**AT-rich interactive domain-containing protein 1B (I79_009480), Cricetulus griseus**

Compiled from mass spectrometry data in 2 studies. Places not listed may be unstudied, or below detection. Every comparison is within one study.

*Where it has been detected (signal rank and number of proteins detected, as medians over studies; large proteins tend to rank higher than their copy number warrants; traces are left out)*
CHO-K1 cells [#1800 of 3000 (1 study)]
CHO-K1GS cells [#2400 of 4700 (1 study)]

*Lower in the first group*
non-antibody-producing CHO-K1GS cells grown in shake-flask culture; stationary phase (168 h) vs exponential growth phase (96 h): quantified only in Exponential (n=4)